**Phagosome proteome of mouse RAW264.7 macrophages activated with IFN-γ versus resting [1-176 of 883]**

Mouse RAW264.7 macrophages were either left untreated or activated with interferon gamma. Phagosomes were then isolated on beads from both and compared. IFN-γ makes macrophages more microbicidal, for example by inducing nitric oxide synthase and antigen presentation, but it also slows phagosome maturation.

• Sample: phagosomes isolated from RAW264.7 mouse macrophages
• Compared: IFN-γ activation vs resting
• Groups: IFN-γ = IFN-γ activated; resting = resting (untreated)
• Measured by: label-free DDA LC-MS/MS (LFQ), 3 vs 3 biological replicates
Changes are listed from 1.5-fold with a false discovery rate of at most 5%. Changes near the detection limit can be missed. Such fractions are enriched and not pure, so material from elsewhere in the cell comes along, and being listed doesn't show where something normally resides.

Of 2750 proteins compared, 521 were higher and 362 lower in “IFN-γ” than in “resting”.

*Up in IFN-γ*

| symbol | description | fold |
| --- | --- | --- |
| Gbp5 | Guanylate-binding protein 5 | 2000x |
| Isg20 | Interferon-stimulated gene 20 kDa protein | 91x |
| Evl | Ena/VASP-like protein | 85x |
| Cxcl10 | C-X-C motif chemokine 10 | 77x |
| Fcgr4 | Low affinity immunoglobulin gamma Fc region receptor III-A | 40x |
| Oasl1 | 2'-5'-oligoadenylate synthase-like protein 1 | 39x |
| Tlr3 | Toll-like receptor 3 | 38x |
| Nos2 | Nitric oxide synthase, inducible | 37x |
| Arf1/Arf3/Arf2 | ADP-ribosylation factor 1 | 28x |
| Stx11 | Syntaxin-11 | 25x |
| H2-T23 | H-2 class I histocompatibility antigen, D-37 alpha chain | 23x |
| Nrp1 | Neuropilin-1 | 21x |
| Tap1 | Antigen peptide transporter 1 | 19x |
| Dtx3l | E3 ubiquitin-protein ligase DTX3L | 19x |
| Fcgr1 | High affinity immunoglobulin gamma Fc receptor I | 18x |
| Rab43 | Ras-related protein Rab-43 | 18x |
| Ctsc | Dipeptidyl peptidase 1 | 17x |
| Parp9 | Protein mono-ADP-ribosyltransferase PARP9 | 16x |
| Tlr9 | Toll-like receptor 9 | 15x |
| Rps15a | Small ribosomal subunit protein uS8 | 14x |
| Cd36 | Platelet glycoprotein 4 | 14x |
| Ak4 | Adenylate kinase 4, mitochondrial | 12x |
| Irgm1 | Immunity-related GTPase family M protein 1 | 11x |
| Ncstn | Nicastrin | 10x |
| Capn5 | Calpain-5 | 10x |
| Samhd1 | Deoxynucleoside triphosphate triphosphohydrolase SAMHD1 | 10x |
| Rgs1 | Regulator of G-protein signaling 1 | 10x |
| Rplp1 | Large ribosomal subunit protein P1 | 10x |
| Cd74 | H-2 class II histocompatibility antigen gamma chain | 9.6x |
| Cd47 | Leukocyte surface antigen CD47 | 9.6x |
| Clic4 | Chloride intracellular channel protein 4 | 9.4x |
| Ifi44 | Interferon-induced protein 44 | 9.4x |
| Gpi | Glucose-6-phosphate isomerase | 9.4x |
| Rp2 | Protein XRP2 | 8.8x |
| Ccl2 | C-C motif chemokine 2 | 8.4x |
| Hmgb1 | High mobility group protein B1 | 8.2x |
| Basp1 | Brain acid soluble protein 1 | 8.1x |
| Tap2 | Antigen peptide transporter 2 | 8x |
| Sema4d | Semaphorin-4D | 7.7x |
| Ass1 | Argininosuccinate synthase | 7.7x |
| Lrp1b | Low-density lipoprotein receptor-related protein 1B | 7.4x |
| Lgals1 | Galectin-1 | 7.4x |
| Naaa | N-acylethanolamine-hydrolyzing acid amidase | 7.2x |
| Hic2 | Hypermethylated in cancer 2 protein | 7.2x |
| Stat1 | Signal transducer and activator of transcription 1 | 7.2x |
| P10404 | MLV-related proviral Env polyprotein | 7.1x |

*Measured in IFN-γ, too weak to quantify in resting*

| gene | description | replicates detected |
| --- | --- | --- |
| Gbp1 | Guanylate-binding protein 1 | 3/3 |
| Gbp2 | Guanylate-binding protein 2 | 3/3 |
| Acod1 | Cis-aconitate decarboxylase | 3/3 |
| Calhm6 | Calcium homeostasis modulator protein 6 | 3/3 |
| H2-Ab1 | H-2 class II histocompatibility antigen, A-D beta chain | 3/3 |
| Cxcl11 | C-X-C motif chemokine 11 | 3/3 |
| Tgtp1/Tgtp2 | T-cell-specific guanine nucleotide triphosphate-binding protein 1 | 3/3 |
| Ifi211 | Interferon-activable protein 211 | 3/3 |
| Ifit1 | Antiviral innate immune response effector IFIT1 | 3/3 |
| Scimp | SLP adapter and CSK-interacting membrane protein | 3/3 |
| Fgl2 | Fibroleukin | 3/3 |
| Cd40 | Tumor necrosis factor receptor superfamily member 5 | 3/3 |
| H2-Aa | H-2 class II histocompatibility antigen, A-D alpha chain | 3/3 |
| Ifi205a | Interferon-activable protein 205-A | 3/3 |
| Pyhin1/Ifi214 | Pyrin and HIN domain-containing protein 1 | 3/3 |
| Cd86 | T-lymphocyte activation antigen CD86 | 3/3 |
| Ifit3 | Interferon-induced protein with tetratricopeptide repeats 3 | 3/3 |
| Upp1 | Uridine phosphorylase 1 | 3/3 |
| Ifit2 | Interferon-induced protein with tetratricopeptide repeats 2 | 3/3 |
| Tmem263 | Transmembrane protein 263 | 3/3 |
| Cd274 | Programmed cell death 1 ligand 1 | 3/3 |
| Zbp1 | Z-DNA-binding protein 1 | 3/3 |
| Lrrc25 | Leucine-rich repeat-containing protein 25 | 3/3 |
| Clec7a | C-type lectin domain family 7 member A | 3/3 |
| Tspo | Translocator protein | 3/3 |
| Rab20 | Ras-related protein Rab-20 | 3/3 |
| Serpina3f | Serine protease inhibitor A3F | 3/3 |
| Ifih1 | Interferon-induced helicase C domain-containing protein 1 | 3/3 |
| Sar1b/Sar1a | Small COPII coat GTPase SAR1B | 3/3 |
| H2-Eb1 | H-2 class II histocompatibility antigen, E-D beta chain | 3/3 |
| Slamf7 | SLAM family member 7 | 3/3 |
| Ifi35 | Interferon-induced 35 kDa protein homolog | 3/3 |
| Flrt2 | Leucine-rich repeat transmembrane protein FLRT2 | 3/3 |
| H2-Ea | H-2 class II histocompatibility antigen, E-K alpha chain | 3/3 |
| Pi4k2b | Phosphatidylinositol 4-kinase type 2-beta | 3/3 |
| Rps6ka3 | Ribosomal protein S6 kinase alpha-3 | 3/3 |
| Clec2d/Clec2g | C-type lectin domain family 2 member D | 3/3 |
| Eif3k | Eukaryotic translation initiation factor 3 subunit K | 3/3 |
| Ccl4 | C-C motif chemokine 4 | 3/3 |
| H2-DMb1 | Class II histocompatibility antigen, M beta 1 chain | 3/3 |
| Dhx58 | ATP-dependent RNA helicase DHX58 | 3/3 |
| Bcl2l14 | Apoptosis facilitator Bcl-2-like protein 14 | 3/3 |
| Sf3b6 | Splicing factor 3B subunit 6 | 3/3 |
| Washc5 | WASH complex subunit 5 | 3/3 |
| Stat2 | Signal transducer and activator of transcription 2 | 3/3 |
| Cpne2 | Copine-2 | 3/3 |

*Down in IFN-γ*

| gene | protein | fold |
| --- | --- | --- |
| Mki67 | Proliferation marker protein Ki-67 | 31x |
| Leng1 | Leukocyte receptor cluster member 1 homolog | 27x |
| Esf1 | ESF1 homolog | 22x |
| Cdc20 | Cell division cycle protein 20 homolog | 21x |
| Igfbp2 | Insulin-like growth factor-binding protein 2 | 14x |
| Zfyve21 | Zinc finger FYVE domain-containing protein 21 | 13x |
| Pid1 | PTB-containing, cubilin and LRP1-interacting protein | 12x |
| Uhrf1 | E3 ubiquitin-protein ligase UHRF1 | 11x |
| Tent4b | Terminal nucleotidyltransferase 4B | 9.9x |
| Cyp51a1 | Lanosterol 14-alpha demethylase | 9.1x |
| Tcf19 | Transcription factor 19-like protein | 8.9x |
| Wdhd1 | WD repeat and HMG-box DNA-binding protein 1 | 8.7x |
| Ndufa2 | NADH dehydrogenase [ubiquinone] 1 alpha subcomplex subunit 2 | 8.7x |
| Kntc1 | Kinetochore-associated protein 1 | 8.4x |
| Calu | Calumenin | 8.2x |
| Spc25 | Kinetochore protein Spc25 | 8.1x |
| Ctsf | Cathepsin F | 6.7x |
| Mef2c | Myocyte-specific enhancer factor 2C | 6.6x |
| Tmem192 | Transmembrane protein 192 | 6.5x |
| Kif23 | Kinesin-like protein KIF23 | 6.5x |
| Ndufa7 | NADH dehydrogenase [ubiquinone] 1 alpha subcomplex subunit 7 | 6.4x |
| Hrob | Homologous recombination OB-fold protein | 6.1x |
| Polr3k | DNA-directed RNA polymerase III subunit RPC10 | 6.1x |
| Nolc1 | Nucleolar and coiled-body phosphoprotein 1 | 5.8x |
| Dab2 | Disabled homolog 2 | 5.7x |
| Osbpl1a | Oxysterol-binding protein-related protein 1 | 5.6x |
| Nectin1 | Nectin-1 | 5.5x |
| Tprn | Taperin | 5.4x |
| Ppp1r12b | Protein phosphatase 1 regulatory subunit 12B | 5x |
| Pes1 | Pescadillo homolog | 4.7x |
| Numa1 | Nuclear mitotic apparatus protein 1 | 4.7x |
| Cldn11 | Claudin-11 | 4.6x |
| Q80WR5 | UPF0688 protein C1orf174 homolog | 4.5x |
| Vgll4 | Transcription cofactor vestigial-like protein 4 | 4.4x |
| Hltf | Helicase-like transcription factor | 4.3x |
| Mprip | Myosin phosphatase Rho-interacting protein | 4.2x |
| Ndufb9 | NADH dehydrogenase [ubiquinone] 1 beta subcomplex subunit 9 | 4.2x |
| Bud23 | 18S rRNA (guanine-N(7))-methyltransferase | 4.2x |
| Mtss1 | Protein MTSS 1 | 4.2x |
| Mycbp | c-Myc-binding protein | 4.1x |
| Pold2 | DNA polymerase delta subunit 2 | 4.1x |
| Kif2c | Kinesin-like protein KIF2C | 4x |
| Eepd1 | Endonuclease/exonuclease/phosphatase family domain-containing protein 1 | 4x |
| Hmmr | Hyaluronan mediated motility receptor | 4x |
| Pum1 | Pumilio homolog 1 | 3.9x |

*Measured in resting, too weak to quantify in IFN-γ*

| gene | description | replicates detected |
| --- | --- | --- |
| Tmem176b | Transmembrane protein 176B | 3/3 |
| Mtatp8 | ATP synthase F(0) complex subunit 8 | 3/3 |
| Tm7sf3 | Transmembrane 7 superfamily member 3 | 3/3 |
| Fads2 | Acyl-CoA 6-desaturase | 3/3 |
| Imp4 | U3 small nucleolar ribonucleoprotein protein IMP4 | 3/3 |
| Ankrd26 | Ankyrin repeat domain-containing protein 26 | 3/3 |
| Mrpl41 | Large ribosomal subunit protein mL41 | 3/3 |
| Zgpat | Zinc finger CCCH-type with G patch domain-containing protein | 3/3 |
| Osbpl9 | Oxysterol-binding protein-related protein 9 | 3/3 |
| Myo7a | Unconventional myosin-VIIa | 3/3 |
| Nme1 | Nucleoside diphosphate kinase A | 3/3 |
| Mia2 | Melanoma inhibitory activity protein 2 | 3/3 |
| Trem2 | Triggering receptor expressed on myeloid cells 2 | 3/3 |
| Pds5b | Sister chromatid cohesion protein PDS5 homolog B | 3/3 |
| Radx | RPA-related protein RADX | 3/3 |
| Srsf9 | Serine/arginine-rich splicing factor 9 | 3/3 |
| Iws1 | Protein IWS1 homolog | 3/3 |
| Ankrd55 | Ankyrin repeat domain-containing protein 55 | 3/3 |
| Cdc27 | Cell division cycle protein 27 homolog | 3/3 |
| Slu7 | Pre-mRNA-splicing factor SLU7 | 3/3 |
| Mzt2 | Mitotic-spindle organizing protein 2 | 3/3 |
| Sh2b2 | SH2B adapter protein 2 | 3/3 |
| Incenp | Inner centromere protein | 3/3 |
| Timm22 | Mitochondrial import inner membrane translocase subunit Tim22 | 3/3 |
| Ccdc174 | Coiled-coil domain-containing protein 174 | 3/3 |
| Mrtfa | Myocardin-related transcription factor A | 3/3 |
| Mtcl2 | Microtubule cross-linking factor 2 | 3/3 |
| Llgl1 | Lethal(2) giant larvae protein homolog 1 | 3/3 |
| Mrpl54 | Large ribosomal subunit protein mL54 | 3/3 |
| Pag1 | Phosphoprotein associated with glycosphingolipid-enriched microdomains 1 | 3/3 |
| Pmf1 | Polyamine-modulated factor 1 | 3/3 |
| Exosc10 | Exosome complex component 10 | 3/3 |
| Eefsec | Selenocysteine-specific elongation factor | 3/3 |
| Fzr1 | Fizzy-related protein homolog | 3/3 |
| Sart1 | U4/U6.U5 tri-snRNP-associated protein 1 | 3/3 |
| Tbcc | Tubulin-specific chaperone C | 3/3 |
| Wdr76 | WD repeat-containing protein 76 | 3/3 |
| Tanc1 | Protein TANC1 | 3/3 |
| Micall1 | MICAL-like protein 1 | 3/3 |

The proteins that rise are dominated by interferon-induced effectors: guanylate-binding proteins, iNOS (Nos2), CXCL10, TAP1, IRGM1 and MHC class I and II chains with CD74. The falls include proliferation and mitotic proteins such as Ki-67, CDC20, UHRF1 and kinetochore components, which fits the antiproliferative effect of IFN-γ. Because these are nuclear proteins carried over into a crude phagosome fraction, their drop probably reflects the whole cell and not the phagosome itself.